Schizosaccharomyces pombe rpp103 – Large ribosomal subunit protein P1C

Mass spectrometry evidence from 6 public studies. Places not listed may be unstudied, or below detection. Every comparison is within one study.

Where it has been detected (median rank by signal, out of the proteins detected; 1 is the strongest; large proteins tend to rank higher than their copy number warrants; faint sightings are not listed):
- cultured cells — no. 420 of 2300 (3 studies, 100 to 1200)

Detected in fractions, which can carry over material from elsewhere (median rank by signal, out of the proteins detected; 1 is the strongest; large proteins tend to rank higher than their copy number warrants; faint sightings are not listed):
- cultured cells, culture medium — no. 290 of 2800 (1 study)

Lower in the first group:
- thiamine (4 h, slp1 repression) vs 0 h, in fission yeast p41-nmt1:slp1 cells grown in EMM: 1.7x (n=4)
- thiamine (5 h, slp1 repression) vs 0 h, in fission yeast p41-nmt1:slp1 cells grown in EMM: 1.6x (n=4)
- thiamine (6 h, slp1 repression) vs 0 h, in fission yeast p41-nmt1:slp1 cells grown in EMM: 2.3x (n=4)
- phosphate-free medium for 4 h vs before starvation, in Schizosaccharomyces pombe whole-cell lysates: 1.6x
- phosphate-free medium for 8 h vs before starvation, in Schizosaccharomyces pombe whole-cell lysates: 2.4x
- phosphate-free medium for 12 h vs before starvation, in Schizosaccharomyces pombe whole-cell lysates: 2.7x
- phosphate-free medium for 24 h vs before starvation, in Schizosaccharomyces pombe whole-cell lysates: 3.9x
- phosphate starvation for 12 h vs phosphate-replete medium, in culture medium of Schizosaccharomyces pombe cells grown in defined synthetic medium for 12 h: 3.7x (n=3)

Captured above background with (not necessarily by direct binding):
- Hap2-GFP pull-down vs untagged control, in anti-GFP pull-downs from fission yeast cells: 6.5x (n=3)